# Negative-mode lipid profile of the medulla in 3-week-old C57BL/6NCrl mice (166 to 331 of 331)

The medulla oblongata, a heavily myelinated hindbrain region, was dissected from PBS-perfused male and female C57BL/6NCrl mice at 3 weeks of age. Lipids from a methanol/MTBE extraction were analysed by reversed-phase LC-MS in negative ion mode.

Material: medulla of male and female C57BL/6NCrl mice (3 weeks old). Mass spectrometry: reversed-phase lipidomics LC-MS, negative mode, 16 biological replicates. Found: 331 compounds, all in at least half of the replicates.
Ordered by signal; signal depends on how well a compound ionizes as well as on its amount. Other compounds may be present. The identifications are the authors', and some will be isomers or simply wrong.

| Molecule | Detected in |
| --- | --- |
| PE O-39:5 or PE P-39:4 | 16/16 |
| PS O-19:0_18:1 | 16/16 |
| PS 18:1_24:1 | 16/16 |
| PE O-37:2 or PE P-37:1 | 16/16 |
| PI 14:0_14:0 | 16/16 |
| PE O-36:4 or PE P-36:3 | 16/16 |
| GlcCer 34:2;O2 | 16/16 |
| FA 22:5 | 16/16 |
| FA 20:3 | 16/16 |
| PG 17:0_18:1 | 16/16 |
| PE O-37:5 or PE P-37:4 | 16/16 |
| PI 17:0_20:4 | 16/16 |
| LPE 22:4 | 16/16 |
| PE 18:1_24:1 | 16/16 |
| PE 18:0_24:4 | 16/16 |
| PC 40:4 | 16/16 |
| PE 17:1_20:4 | 16/16 |
| PE 20:0_20:4 | 16/16 |
| PG 16:0_20:4 | 16/16 |
| PE 18:1_18:3 | 16/16 |
| SM 36:0;O2 | 16/16 |
| PE 20:1_20:2 or PE 18:1_22:2 | 16/16 |
| PE P-39:1 or PE O-39:2 | 16/16 |
| PE O-42:8 or PE P-42:7 | 16/16 |
| FA 17:1 | 16/16 |
| PE 16:0_16:0 | 16/16 |
| PI 20:1_20:4 | 16/16 |
| PE O-18:0_16:0 | 16/16 |
| PS 17:0_18:1 | 16/16 |
| SM 42:3;O2 | 16/16 |
| PI 18:0_20:2 | 16/16 |
| PE O-32:3 or PE P-32:2 | 16/16 |
| PA 18:0_18:1 | 16/16 |
| PG 16:0_22:6 | 16/16 |
| PS 17:1_18:1 | 16/16 |
| PA 18:1_18:1 | 16/16 |
| PS 20:1_22:6 | 16/16 |
| Cholesterol sulfate | 16/16 |
| FA 15:0 | 16/16 |
| FA 24:4 | 16/16 |
| PS 16:0_22:5 | 15/16 |
| PI 16:0_20:3 | 16/16 |
| FA 19:0 | 16/16 |
| PE 18:0_20:0 | 16/16 |
| FA 25:0 | 16/16 |
| PS 20:4_22:6 | 16/16 |
| PI 16:0_20:0 | 16/16 |
| PA 18:0_20:4 | 16/16 |
| FA 22:2 | 16/16 |
| PE O-42:4 or PE P-42:3 | 16/16 |
| EPA | 16/16 |
| PE 20:0_22:6 | 16/16 |
| PE 18:0_24:5 | 16/16 |
| PE O-18:0_22:0 | 16/16 |
| PE O-37:3 or PE P-37:2 | 16/16 |
| PE O-36:6 or PE P-36:5 | 16/16 |
| PS 20:4_20:4 | 16/16 |
| FA 24:2 | 16/16 |
| FA 21:0 | 16/16 |
| PI 18:2_20:4 | 16/16 |
| PI O-18:0_20:4 | 16/16 |
| LPI 18:0 | 16/16 |
| FA 11:0 | 16/16 |
| PE 16:0_16:1 | 16/16 |
| FA 19:1 | 16/16 |
| PS 22:5_22:6 | 16/16 |
| FA 24:6 | 16/16 |
| PE O-35:3 or PE P-35:2 | 16/16 |
| PE O-33:2 or PE P-33:1 | 16/16 |
| PA 16:0_20:4 | 16/16 |
| PE 17:1_18:1 | 16/16 |
| PG 18:1_20:4 | 16/16 |
| PI 16:0_20:5 | 16/16 |
| PG 18:1_22:6 | 16/16 |
| PE O-39:1 or PE P-39:0 | 16/16 |
| PG 20:4_22:6 | 16/16 |
| PC O-36:2 | 16/16 |
| PI 14:0_18:2 | 16/16 |
| PE 34:3 | 16/16 |
| PI 17:0_22:6 | 16/16 |
| PI O-16:0_22:6 | 16/16 |
| PG 18:1_18:2 | 16/16 |
| PI 36:2 | 16/16 |
| PE O-37:1 or PE P-37:0 | 16/16 |
| Montanic acid | 16/16 |
| PI 20:4_20:4 | 16/16 |
| PS O-18:1_22:6 or PS P-18:0_22:6 | 16/16 |
| PE O-37:7 or PE P-37:6 | 16/16 |
| PI O-16:0_20:4 | 16/16 |
| PA 18:1_20:4 | 16/16 |
| Linolenic acid | 16/16 |
| PS O-16:1_18:1 or PS P-16:0_18:1 | 16/16 |
| PE O-22:2_22:4 or PE P-22:1_22:4 | 16/16 |
| SM 41:2 | 16/16 |
| PI 20:3_20:4 | 16/16 |
| PI 19:0_20:4 | 16/16 |
| PE 23:0_18:1 | 16/16 |
| FA 22:3 | 16/16 |
| PI O-18:1_20:4 or PI P-18:0_20:4 | 16/16 |
| PE 34:2 | 16/16 |
| FA 26:2 | 15/16 |
| Cer 34:0;O2 | 16/16 |
| Physeteric acid | 16/16 |
| PE 19:0_20:4 | 16/16 |
| PS 41:6 | 16/16 |
| PI 18:0_22:5 | 16/16 |
| PG 16:0_17:0 | 16/16 |
| PI 20:4_22:6 | 16/16 |
| PG 20:4_20:4 | 16/16 |
| FA 13:0 | 16/16 |
| PI 34:3 | 16/16 |
| PC O-36:4 | 16/16 |
| PE 36:0 | 16/16 |
| PI 18:0_20:1 | 16/16 |
| PE O-17:0_22:6 | 16/16 |
| FA 21:1 | 16/16 |
| FA 36:0 | 9/16 |
| PI O-18:2_20:4 or PI P-18:1_20:4 | 16/16 |
| FA 24:5 | 16/16 |
| FA 28:0 | 9/16 |
| PC O-36:5 | 16/16 |
| LPS 18:0 | 16/16 |
| PG 16:1_18:1 | 16/16 |
| FA 32:0 | 9/16 |
| PE 18:1_19:1 | 16/16 |
| Cer 34:2;O2 | 16/16 |
| FAHFA 18:3/9:0 | 16/16 |
| PG 22:5_22:6 | 16/16 |
| LPG 18:1 | 16/16 |
| PE 14:0_22:6 | 16/16 |
| FA 38:0 | 8/16 |
| FAHFA 18:0/9:0 | 8/16 |
| PI 36:3 | 16/16 |
| FA 16:4 | 16/16 |
| FA 15:1 | 16/16 |
| LPI 20:4 | 16/16 |
| Cer 32:1;O2 | 16/16 |
| PE 38:2 | 16/16 |
| FA 36:4 | 16/16 |
| PE O-16:0_16:1 | 16/16 |
| PE 38:4 | 16/16 |
| Cer 40:1;O2 | 16/16 |
| FA 18:5 | 16/16 |
| LPS 22:6 | 16/16 |
| SM 37:1;O2 | 16/16 |
| FA 16:2 | 16/16 |
| LPE 22:5 | 16/16 |
| FA 16:3 | 16/16 |
| PE O-38:8 or PE P-38:7 | 16/16 |
| PG 22:4_22:6 | 16/16 |
| Cer 33:1;O2 | 16/16 |
| LPI 16:0 | 16/16 |
| LPS 18:1 | 16/16 |
| GM3 36:1;O2 | 15/16 |
| PC O-42:6 or PC P-42:5 | 13/16 |
| PS O-16:0_22:6 | 14/16 |
| LPG 22:6 | 16/16 |
| FA 26:5 | 15/16 |
| FAHFA 18:2/9:0 | 16/16 |
| FAHFA 18:0/2:0 | 9/16 |
| FAHFA 16:0/2:0 | 16/16 |
| FAHFA 9:0/9:0 | 14/16 |
| LPE 14:0 | 8/16 |
| LPI 22:6 | 10/16 |
| PC O-38:5 | 8/16 |
| FA 18:4 | 9/16 |